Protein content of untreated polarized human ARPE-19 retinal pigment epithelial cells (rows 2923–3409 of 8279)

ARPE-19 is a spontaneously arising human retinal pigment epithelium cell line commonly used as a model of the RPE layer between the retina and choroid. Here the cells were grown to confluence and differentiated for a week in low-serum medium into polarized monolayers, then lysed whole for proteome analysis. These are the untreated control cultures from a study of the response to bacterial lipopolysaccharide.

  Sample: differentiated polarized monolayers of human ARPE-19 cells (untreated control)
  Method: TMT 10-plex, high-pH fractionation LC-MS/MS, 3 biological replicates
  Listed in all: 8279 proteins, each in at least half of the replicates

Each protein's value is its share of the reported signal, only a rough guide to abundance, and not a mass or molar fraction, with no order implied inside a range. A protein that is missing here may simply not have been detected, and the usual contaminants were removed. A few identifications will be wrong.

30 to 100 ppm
  AAK1 AP2-associated protein kinase 1
  AATF Protein AATF
  ABCA3 Phospholipid-transporting ATPase ABCA3
  ABHD14B Putative protein-lysine deacylase ABHD14B
  ABL1 Tyrosine-protein kinase ABL1
  ACAP2 Arf-GAP with coiled-coil, ANK repeat and PH domain-containing protein 2
  ACSF3 Malonate--CoA ligase ACSF3, mitochondrial
  ACTBL2 Beta-actin-like protein 2
  ADPGK ADP-dependent glucokinase
  AFF4 AF4/FMR2 family member 4
  AGO1 Protein argonaute-1
  AGPAT3 1-acyl-sn-glycerol-3-phosphate acyltransferase gamma
  AGPAT5 1-acyl-sn-glycerol-3-phosphate acyltransferase epsilon
  AK5 Adenylate kinase isoenzyme 5
  AKAP8 A-kinase anchor protein 8
  AKR1C3 Aldo-keto reductase family 1 member C3
  AKT2 RAC-beta serine/threonine-protein kinase
  ALDH16A1 Aldehyde dehydrogenase family 16 member A1
  ALDH5A1 Succinate-semialdehyde dehydrogenase, mitochondrial
  ANAPC2 Anaphase-promoting complex subunit 2
  ANAPC7 Anaphase-promoting complex subunit 7
  ANKIB1 Ankyrin repeat and IBR domain-containing protein 1
  ANKMY2 Ankyrin repeat and MYND domain-containing protein 2
  ANKRD13A Ankyrin repeat domain-containing protein 13A
  AP1G2 AP-1 complex subunit gamma-like 2
  AP3S1 AP-3 complex subunit sigma-1
  ARAF ARAF protein
  ARAP3 Arf-GAP with Rho-GAP domain, ANK repeat and PH domain-containing protein 3
  ARHGAP10 Rho GTPase-activating protein 10
  ARHGEF11 Rho guanine nucleotide exchange factor 11
  ARID2 AT-rich interactive domain-containing protein 2
  ARL3 ADP-ribosylation factor-like protein 3
  ARL6IP4 ADP-ribosylation factor-like protein 6-interacting protein 4
  ARMT1 Damage-control phosphatase ARMT1
  ASL Argininosuccinate lyase
  ASNS Asparagine synthetase [glutamine-hydrolyzing]
  ATAD1 Outer mitochondrial transmembrane helix translocase
  ATOX1 Copper transport protein ATOX1
  ATP11C Phospholipid-transporting ATPase IG
  ATP5IF1 ATPase inhibitor, mitochondrial
  AUP1 Lipid droplet-regulating VLDL assembly factor AUP1
  BCAR1 Breast cancer anti-estrogen resistance protein 1
  BRD3 Bromodomain-containing protein 3
  BUD31 Protein BUD31 homolog
  CAPN5 Calpain-5
  CBL E3 ubiquitin-protein ligase CBL
  CCDC25 Coiled-coil domain-containing protein 25
  CCDC9 Coiled-coil domain-containing protein 9
  CCZ1B Vacuolar fusion protein CCZ1 homolog B
  CD46 Membrane cofactor protein
  CDK17 Cyclin-dependent kinase 17
  CDK5RAP2 CDK5 regulatory subunit-associated protein 2
  CELF1 CUG triplet repeat, RNA binding protein 1, isoform CRA_c
  CELSR2 Cadherin EGF LAG seven-pass G-type receptor 2
  CEP250 Centrosome-associated protein CEP250
  CERS2 Ceramide synthase 2
  CHD1L Chromodomain-helicase-DNA-binding protein 1-like
  CHMP2A Charged multivesicular body protein 2a
  CHMP3 Charged multivesicular body protein 3
  CHMP6 Charged multivesicular body protein 6
  CHPF2 Chondroitin sulfate glucuronyltransferase
  CHTOP Chromatin target of PRMT1 protein
  CLU Clusterin
  CLUH Clustered mitochondria protein homolog
  CNOT9 CCR4-NOT transcription complex subunit 9
  CNPY4 Protein canopy homolog 4
  COBLL1 Cordon-bleu protein-like 1
  COG5 Conserved oligomeric Golgi complex subunit 5
  COL5A2 Collagen alpha-2(V) chain
  COMMD3-BMI1 Protein COMMD3-BMI1
  COPS7A COP9 signalosome complex subunit 7a
  CORO7 Coronin-7
  CPPED1 Serine/threonine-protein phosphatase CPPED1
  CREB1 Cyclic AMP-responsive element-binding protein 1
  CRK Adapter molecule crk
  CRYBG3 Very large A-kinase anchor protein
  CSTF1 Cleavage stimulation factor subunit 1
  CTCF Transcriptional repressor CTCF
  CTPS2 CTP synthase 2
  CTSF Cathepsin F
  CUL7 Cullin-7
  CWC27 Spliceosome-associated protein CWC27 homolog
  CYC1 Cytochrome c1, heme protein, mitochondrial
  CZIB CXXC motif containing zinc binding protein
  DBR1 Lariat debranching enzyme
  DBT Lipoamide acyltransferase component of branched-chain alpha-keto acid dehydrogenase complex, mitochondrial
  DCAF13 DDB1- and CUL4-associated factor 13
  DCPS m7GpppX diphosphatase
  DCTD Deoxycytidylate deaminase
  DDR1 Epithelial discoidin domain-containing receptor 1
  DDR2 Discoidin domain-containing receptor 2
  DIP2C Disco-interacting protein 2 homolog C
  DLGAP4 Disks large-associated protein 4
  DMAP1 DNA methyltransferase 1-associated protein 1
  DNAJB2 DnaJ homolog subfamily B member 2
  DNAJC1 DnaJ homolog subfamily C member 1
  DNAJC2 DnaJ homolog subfamily C member 2
  DNTTIP1 Deoxynucleotidyltransferase terminal-interacting protein 1
  DOCK9 Dedicator of cytokinesis protein 9
  DPCD Protein DPCD
  DPYD Dihydropyrimidine dehydrogenase [NADP(+)]
  DRG2 Developmentally-regulated GTP-binding protein 2
  DTD1 D-aminoacyl-tRNA deacylase 1
  EHBP1L1 EH domain-binding protein 1-like protein 1
  EHMT2 Histone-lysine N-methyltransferase EHMT2
  EIF1 Eukaryotic translation initiation factor 1
  EIF2B5 Translation initiation factor eIF2B subunit epsilon
  EMC8 ER membrane protein complex subunit 8
  EML1 Echinoderm microtubule-associated protein-like 1
  EP300 Histone acetyltransferase p300
  EP400 E1A-binding protein p400
  EPG5 Ectopic P granules protein 5 homolog
  ERBB2 Receptor tyrosine-protein kinase erbB-2
  ERCC5 DNA excision repair protein ERCC-5
  ESF1 ESF1 homolog
  EVI5 Ecotropic viral integration site 5 protein homolog
  EXOSC6 Exosome complex component MTR3
  FABP5 Fatty acid-binding protein 5
  FAH Fumarylacetoacetase
  FAHD2A Oxaloacetate tautomerase FAHD2A, mitochondrial
  FAM120B Constitutive coactivator of peroxisome proliferator-activated receptor gamma
  FAM120C Constitutive coactivator of PPAR-gamma-like protein 2
  FAS Tumor necrosis factor receptor superfamily member 6
  FBXL20 F-box/LRR-repeat protein 20
  FER Tyrosine-protein kinase Fer
  FGF2 Fibroblast growth factor 2
  FHL3 Four and a half LIM domains protein 3
  FIBP Acidic fibroblast growth factor intracellular-binding protein
  FNTA Protein farnesyltransferase/geranylgeranyltransferase type-1 subunit alpha
  FOCAD Focadhesin
  GABPA GA-binding protein alpha chain
  GADD45GIP1 Large ribosomal subunit protein mL64
  GALNS N-acetylgalactosamine-6-sulfatase
  GALNT1 Polypeptide N-acetylgalactosaminyltransferase 1
  GATAD2B Transcriptional repressor p66-beta
  GEMIN4 Gem-associated protein 4
  GGCT Gamma-glutamylcyclotransferase
  GM2A Ganglioside GM2 activator
  GMPPB Mannose-1-phosphate guanylyltransferase catalytic subunit beta
  GNAO1 Guanine nucleotide-binding protein G(o) subunit alpha
  GNE Bifunctional UDP-N-acetylglucosamine 2-epimerase/N-acetylmannosamine kinase
  GNL1 Guanine nucleotide-binding protein-like 1
  GOLPH3 Golgi phosphoprotein 3
  GPX1 Glutathione peroxidase 1
  GPX8 Probable glutathione peroxidase 8
  GRWD1 Glutamate-rich WD repeat-containing protein 1
  GSK3B Glycogen synthase kinase-3 beta
  GTF2B Transcription initiation factor IIB
  GTF2E2 Transcription initiation factor IIE subunit beta
  GTF2H1 General transcription factor IIH subunit 1
  GTPBP1 GTP-binding protein 1
  GUK1 Guanylate kinase
  HABP4 Intracellular hyaluronan-binding protein 4
  HARS2 Histidine--tRNA ligase, mitochondrial
  HAT1 Histone acetyltransferase type B catalytic subunit
  HDAC7 Histone deacetylase 7
  HEBP1 Heme-binding protein 1
  HECTD3 E3 ubiquitin-protein ligase HECTD3
  HECTD4 Probable E3 ubiquitin-protein ligase HECTD4
  HELZ Probable helicase with zinc finger domain
  HMOX1 Heme oxygenase 1
  HOOK1 Protein Hook homolog 1
  HSPBP1 Hsp70-binding protein 1
  IFIT5 Interferon-induced protein with tetratricopeptide repeats 5
  IFT172 Intraflagellar transport protein 172 homolog
  IFT74 Intraflagellar transport protein 74 homolog
  IGBP1 Immunoglobulin-binding protein 1
  IGFBP5 Insulin-like growth factor-binding protein 5
  IKBKB Inhibitor of nuclear factor kappa-B kinase subunit beta
  ILVBL 2-hydroxyacyl-CoA lyase 2
  INPP5A Inositol polyphosphate-5-phosphatase A
  INTS6 Integrator complex subunit 6
  IRF2BP1 Interferon regulatory factor 2-binding protein 1
  ISCU Iron-sulfur cluster assembly enzyme ISCU
  ISY1 Pre-mRNA-splicing factor ISY1 homolog
  ITM2B Integral membrane protein 2B
  JAM3 Junctional adhesion molecule C
  JPT2 Jupiter microtubule associated homolog 2
  KAT7 Histone acetyltransferase KAT7
  KDM2A Lysine-specific demethylase 2A
  KDM4B Lysine-specific demethylase 4B
  KDSR 3-ketodihydrosphingosine reductase
  KIF23 Kinesin-like protein KIF23
  KIF3A Kinesin-like protein KIF3A
  KLC2 Kinesin light chain 2
  KPNA3 Importin subunit alpha-4
  KRI1 Protein KRI1 homolog
  KYAT3 Kynurenine--oxoglutarate transaminase 3
  L3HYPDH Trans-3-hydroxy-L-proline dehydratase
  LACTB2 Endoribonuclease LACTB2
  LAMTOR1 Ragulator complex protein LAMTOR1
  LAMTOR3 Ragulator complex protein LAMTOR3
  LANCL2 LanC-like protein 2
  LCLAT1 Lysocardiolipin acyltransferase 1
  LIG1 DNA ligase 1
  LOXL1 Lysyl oxidase homolog 1
  LRSAM1 E3 ubiquitin-protein ligase LRSAM1
  LSG1 Large subunit GTPase 1 homolog
  LSM6 U6 snRNA-associated Sm-like protein LSm6
  LYN Tyrosine-protein kinase Lyn
  LZIC Protein LZIC
  MACROD1 ADP-ribose glycohydrolase MACROD1
  MALT1 Mucosa-associated lymphoid tissue lymphoma translocation protein 1
  MAN1A2 Mannosyl-oligosaccharide 1,2-alpha-mannosidase IB
  MAP2 Microtubule-associated protein 2
  MAP2K4 Dual specificity mitogen-activated protein kinase kinase 4
  MAP3K20 Mitogen-activated protein kinase kinase kinase 20
  MAP7 Ensconsin
  MAPKAPK2 MAP kinase-activated protein kinase 2
  MARCKSL1 MARCKS-related protein
  MAVS Mitochondrial antiviral-signaling protein
  MCM3AP Germinal-center associated nuclear protein
  MCMBP Mini-chromosome maintenance complex-binding protein
  MDC1 Mediator of DNA damage checkpoint protein 1
  MED12 Mediator of RNA polymerase II transcription subunit 12
  MED24 Mediator of RNA polymerase II transcription subunit 24
  MEPCE 7SK snRNA methylphosphate capping enzyme
  METAP1 Methionine aminopeptidase 1
  METTL14 N(6)-adenosine-methyltransferase non-catalytic subunit METTL14
  MFAP1 Microfibrillar-associated protein 1
  MFF Mitochondrial fission factor
  MFN1 Mitofusin-1
  MGAT1 Alpha-1,3-mannosyl-glycoprotein 2-beta-N-acetylglucosaminyltransferase
  MGAT4B Alpha-1,3-mannosyl-glycoprotein 4-beta-N-acetylglucosaminyltransferase B
  MICAL1 [F-actin]-monooxygenase MICAL1
  MICALL2 MICAL-like protein 2
  MICOS13 MICOS complex subunit MIC13
  MICU1 Calcium uptake protein 1, mitochondrial
  MIF4GD MIF4G domain-containing protein
  MINK1 Misshapen-like kinase 1
  MIPEP Mitochondrial intermediate peptidase
  MLH1 DNA mismatch repair protein Mlh1
  MORC3 MORC family CW-type zinc finger protein 3
  MOXD1 DBH-like monooxygenase protein 1
  MPI Mannose-6-phosphate isomerase
  MPST 3-mercaptopyruvate sulfurtransferase
  MRPL15 Large ribosomal subunit protein uL15m
  MRPL24 Large ribosomal subunit protein uL24m
  MRPL3 39S ribosomal protein L3, mitochondrial
  MRPL39 Large ribosomal subunit protein mL39
  MRPL46 Large ribosomal subunit protein mL46
  MRPL47 Large ribosomal subunit protein uL29m
  MRPL9 Large ribosomal subunit protein bL9m
  MRPS15 Small ribosomal subunit protein uS15m
  MRPS18A Large ribosomal subunit protein mL66
  MRPS26 Small ribosomal subunit protein mS26
  MT-CO2 Cytochrome c oxidase subunit 2
  MTMR3 Phosphatidylinositol-3,5-bisphosphate 3-phosphatase MTMR3
  MTPN Myotrophin
  MVB12A Multivesicular body subunit 12A
  MXRA7 Matrix-remodeling-associated protein 7
  MYG1 MYG1 exonuclease
  NAA16 N-alpha-acetyltransferase 16, NatA auxiliary subunit
  NAA35 N-alpha-acetyltransferase 35, NatC auxiliary subunit
  NAPG Gamma-soluble NSF attachment protein
  NARS2 Asparaginyl-tRNA synthetase
  NAXE NAD(P)H-hydrate epimerase
  NBEAL1 Neurobeachin-like protein 1
  NCAPG Condensin complex subunit 3
  NCOA7 Nuclear receptor coactivator 7
  NCS1 Neuronal calcium sensor 1
  NDUFA12 NADH dehydrogenase [ubiquinone] 1 alpha subcomplex subunit 12
  NDUFA2 NADH dehydrogenase [ubiquinone] 1 alpha subcomplex subunit 2
  NDUFA6 NADH dehydrogenase [ubiquinone] 1 alpha subcomplex subunit 6
  NDUFA7 NADH dehydrogenase [ubiquinone] 1 alpha subcomplex subunit 7
  NDUFB9 NADH dehydrogenase [ubiquinone] 1 beta subcomplex subunit 9
  NECTIN3 Nectin-3
  NEDD1 Protein NEDD1
  NEDD4 E3 ubiquitin-protein ligase NEDD4
  NEO1 Neogenin
  NEU1 Sialidase-1
  NFXL1 NF-X1-type zinc finger protein NFXL1
  NHLRC2 NHL repeat-containing protein 2
  NHS Actin remodeling regulator NHS
  NISCH Nischarin
  NMNAT1 Nicotinamide/nicotinic acid mononucleotide adenylyltransferase 1
  NOL8 Nucleolar protein 8
  NR2F2 COUP transcription factor 2
  NR3C1 Glucocorticoid receptor
  NSA2 Ribosome biogenesis protein NSA2 homolog
  NTPCR Cancer-related nucleoside-triphosphatase
  NUB1 NEDD8 ultimate buster 1
  NUP35 Nucleoporin NUP35
  ODR4 Protein odr-4 homolog
  OSBPL11 Oxysterol-binding protein-related protein 11
  OTUD7B OTU domain-containing protein 7B
  OXR1 Oxidation resistance protein 1
  PACSIN3 Protein kinase C and casein kinase substrate in neurons protein 3
  PAFAH1B3 Platelet-activating factor acetylhydrolase IB subunit alpha1
  PAIP1 Polyadenylate-binding protein-interacting protein 1
  PARP9 Protein mono-ADP-ribosyltransferase PARP9
  PCCB Propionyl-CoA carboxylase beta chain, mitochondrial
  PCDHGB4 Protocadherin gamma-B4
  PCDHGC3 Protocadherin gamma-C3
  PCIF1 mRNA (2'-O-methyladenosine-N(6)-)-methyltransferase
  PDCD10 Programmed cell death protein 10
  PDHX Pyruvate dehydrogenase protein X component, mitochondrial
  PFDN1 Prefoldin subunit 1
  PFDN5 Prefoldin subunit 5
  PGK2 Phosphoglycerate kinase 2
  PGM2L1 Glucose 1,6-bisphosphate synthase
  PHF14 PHD finger protein 14
  PHRF1 PHD and RING finger domain-containing protein 1
  PHYHD1 Phytanoyl-CoA dioxygenase domain-containing protein 1
  PIGK GPI-anchor transamidase
  PIN1 Peptidyl-prolyl cis-trans isomerase NIMA-interacting 1
  PIP4K2B Phosphatidylinositol 5-phosphate 4-kinase type-2 beta
  PIP5K1A Phosphatidylinositol 4-phosphate 5-kinase type-1 alpha
  PLA2G15 Lysosomal phospholipase A and acyltransferase
  PLEKHA2 Pleckstrin homology domain-containing family A member 2
  PLEKHG3 Pleckstrin homology domain-containing family G member 3
  PLEKHO2 Pleckstrin homology domain-containing family O member 2
  PLPBP Pyridoxal phosphate homeostasis protein
  PM20D2 Xaa-Arg dipeptidase
  POLR1B DNA-directed RNA polymerase I subunit RPA2
  POLR2H DNA-directed RNA polymerases I, II, and III subunit RPABC3
  POLR3A DNA-directed RNA polymerase III subunit RPC1
  PPCS Phosphopantothenate--cysteine ligase
  PPHLN1 Periphilin-1
  PPIL1 Peptidyl-prolyl cis-trans isomerase-like 1
  PPM1A Protein phosphatase 1A
  PPM1B Protein phosphatase 1B
  PPP1R2 Protein phosphatase inhibitor 2
  PPP2CA Serine/threonine-protein phosphatase 2A catalytic subunit alpha isoform
  PPP2R3A Serine/threonine-protein phosphatase 2A regulatory subunit B'' subunit alpha
  PPP2R5E Serine/threonine-protein phosphatase 2A 56 kDa regulatory subunit epsilon isoform
  PPP4R1 Serine/threonine-protein phosphatase 4 regulatory subunit 1
  PPP4R2 Serine/threonine-protein phosphatase 4 regulatory subunit 2
  PREB Guanine nucleotide-exchange factor SEC12
  PRRC2B Protein PRRC2B
  PSMB2 Proteasome subunit beta type-2
  PSMD10 26S proteasome non-ATPase regulatory subunit 10
  PSME3IP1 PSME3-interacting protein
  PSME4 Proteasome activator complex subunit 4
  PTP4A1 Protein tyrosine phosphatase type IVA 1
  PURB Transcriptional regulator protein Pur-beta
  PWP1 Periodic tryptophan protein 1 homolog
  PYCR2 Pyrroline-5-carboxylate reductase 2
  PYM1 Partner of Y14 and mago
  QNG1 Queuosine 5'-phosphate N-glycosylase/hydrolase
  QRICH1 Transcriptional regulator QRICH1
  QSOX2 Sulfhydryl oxidase 2
  RALBP1 RalA-binding protein 1
  RALGAPB Ral GTPase-activating protein subunit beta
  RASA2 Ras GTPase-activating protein 2
  RASAL2 Ras GTPase-activating protein nGAP
  RBM15B Putative RNA-binding protein 15B
  RBM19 Probable RNA-binding protein 19
  RBM3 RNA-binding protein 3
  RBM34 RNA-binding protein 34
  RBMS3 RNA-binding motif, single-stranded-interacting protein 3
  RBPJ Recombining binding protein suppressor of hairless
  RELN Reelin
  REPS1 RalBP1-associated Eps domain-containing protein 1
  RFC2 Replication factor C subunit 2
  RFC3 Replication factor C subunit 3
  RHOT1 Mitochondrial Rho GTPase 1
  RHOT2 Mitochondrial Rho GTPase 2
  RILPL1 RILP-like protein 1
  RIPK1 Receptor-interacting serine/threonine-protein kinase 1
  RNASEH2B Ribonuclease H2 subunit B
  RNASET2 Ribonuclease T2
  RPL36A 60S ribosomal protein L36a
  RPL37 Large ribosomal subunit protein eL37
  RPL38 Large ribosomal subunit protein eL38
  RPL7L1 Ribosomal protein uL30-like
  RTCA RNA 3'-terminal phosphate cyclase
  RTN1 Reticulon-1
  RUFY3 Protein RUFY3
  RUSF1 RUS family member 1
  SBF2 Myotubularin-related protein 13
  SCAF1 Splicing factor, arginine/serine-rich 19
  SCAMP4 Secretory carrier-associated membrane protein 4
  SEC11A Signal peptidase complex catalytic subunit SEC11A
  SEC23B Protein transport protein Sec23B
  SF3B4 Splicing factor 3B subunit 4
  SH3BGRL3 SH3 domain-binding glutamic acid-rich-like protein 3
  SHOC2 Leucine-rich repeat protein SHOC-2
  SIL1 Nucleotide exchange factor SIL1
  SLC25A12 Electrogenic aspartate/glutamate antiporter SLC25A12, mitochondrial
  SLC25A4 ADP/ATP translocase 1
  SLC29A1 Equilibrative nucleoside transporter 1
  SLC30A1 Proton-coupled zinc antiporter SLC30A1
  SLC30A9 Proton-coupled zinc antiporter SLC30A9, mitochondrial
  SLC33A1 Acetyl-coenzyme A transporter 1
  SLC39A10 Zinc transporter ZIP10
  SLC7A1 High affinity cationic amino acid transporter 1
  SMAD4 Mothers against decapentaplegic homolog 4
  SMAD5 Mothers against decapentaplegic homolog 5
  SMAP Small acidic protein
  SMARCB1 SWI/SNF-related matrix-associated actin-dependent regulator of chromatin subfamily B member 1
  SMNDC1 Survival of motor neuron-related-splicing factor 30
  SNAP23 Synaptosomal-associated protein 23
  SNAP29 Synaptosomal-associated protein 29
  SNRPB2 U2 small nuclear ribonucleoprotein B''
  SNRPD1 Small nuclear ribonucleoprotein Sm D1
  SNRPGP15 Putative small nuclear ribonucleoprotein G-like protein 15
  SNTB1 Beta-1-syntrophin
  SNX30 Sorting nexin-30
  SORCS2 VPS10 domain-containing receptor SorCS2
  SOS1 Son of sevenless homolog 1
  SQSTM1 Sequestosome-1
  SRBD1 S1 RNA-binding domain-containing protein 1
  SRCAP Helicase SRCAP
  SRGAP1 SLIT-ROBO Rho GTPase-activating protein 1
  SSH1 Protein phosphatase Slingshot homolog 1
  SSH3 Protein phosphatase Slingshot homolog 3
  STARD13 StAR-related lipid transfer protein 13
  STK38L Serine/threonine-protein kinase 38-like
  STK39 STE20/SPS1-related proline-alanine-rich protein kinase
  STRIP1 Striatin-interacting protein 1
  STX12 Syntaxin-12
  STX18 Syntaxin-18
  STX2 Syntaxin-2
  STX8 Syntaxin-8
  SYNC Syncoilin
  SYPL1 Synaptophysin-like protein 1
  TAB1 TGF-beta-activated kinase 1 and MAP3K7-binding protein 1
  TAF15 TATA-binding protein-associated factor 2N
  TANC2 Protein TANC2
  TBCB Tubulin-folding cofactor B
  TCAF1 TRPM8 channel-associated factor 1
  TCEAL3 Transcription elongation factor A protein-like 3
  TCF20 Transcription factor 20
  TEAD1 Transcriptional enhancer factor TEF-1
  TERF2IP Telomeric repeat-binding factor 2-interacting protein 1
  TEX264 Testis-expressed protein 264
  TGFBRAP1 Transforming growth factor-beta receptor-associated protein 1
  TH1L Negative elongation factor C/D
  THOC3 THO complex subunit 3
  THOC6 THO complex subunit 6
  THOC7 THO complex subunit 7
  THSD4 Thrombospondin type-1 domain-containing protein 4
  TIMP2 Metalloproteinase inhibitor 2
  TLK2 Serine/threonine-protein kinase tousled-like 2
  TMEM106B Transmembrane protein 106B
  TMEM30A Cell cycle control protein 50A
  TMEM87A Transmembrane protein 87A
  TOM1 Target of Myb1 membrane trafficking protein
  TOM1L2 TOM1-like protein 2
  TPM2 Tropomyosin beta chain
  TRAM1 Translocating chain-associated membrane protein 1
  TRAPPC4 Trafficking protein particle complex subunit 4
  TRAPPC8 Trafficking protein particle complex subunit 8
  TRIM26 Tripartite motif-containing protein 26
  TRIM32 E3 ubiquitin-protein ligase TRIM32
  TRIM33 E3 ubiquitin-protein ligase TRIM33
  TRIM4 E3 ubiquitin-protein ligase TRIM4
  TRIP13 Pachytene checkpoint protein 2 homolog
  TRIP4 Activating signal cointegrator 1
  TRMT1 tRNA (guanine(26)-N(2))-dimethyltransferase
  TRMT1L tRNA (guanine(27)-N(2))-dimethyltransferase
  TSC2 Tuberin
  TSPO Translocator protein
  TTC27 Tetratricopeptide repeat protein 27
  TTC7A Tetratricopeptide repeat protein 7A
  TUT7 Terminal uridylyltransferase 7
  TXNL4A Thioredoxin-like protein 4A
  UBXN7 UBX domain-containing protein 7
  UFSP2 Ufm1-specific protease 2
  UHRF2 E3 ubiquitin-protein ligase UHRF2
  UQCRQ Cytochrome b-c1 complex subunit 8
  URI1 Unconventional prefoldin RPB5 interactor 1
  USE1 Vesicle transport protein USE1
  USP48 Ubiquitin carboxyl-terminal hydrolase 48
  UTP11 Probable U3 small nucleolar RNA-associated protein 11
  UTP25 U3 small nucleolar RNA-associated protein 25 homolog
  VASN Vasorin
  VEZT Vezatin
  VPS4A Vacuolar protein sorting-associated protein 4A
  VRK2 Serine/threonine-protein kinase VRK2
  WDR35 WD repeat-containing protein 35
  WDR37 WD repeat-containing protein 37
  WDR46 WD repeat-containing protein 46
  WIZ Protein Wiz
  WWC2 Protein WWC2
  YBX3 Y-box-binding protein 3
  YEATS4 YEATS domain-containing protein 4
  YTHDF2 YTH domain-containing family protein 2
  YY1 Transcriptional repressor protein YY1
  ZDHHC17 Palmitoyltransferase ZDHHC17
  ZDHHC5 Palmitoyltransferase ZDHHC5
  ZFYVE1 Zinc finger FYVE domain-containing protein 1
  ZMAT2 Zinc finger matrin-type protein 2
  ZMYM3 Zinc finger MYM-type protein 3
  ZNF384 Zinc finger protein 384
  ZNF598 E3 ubiquitin-protein ligase ZNF598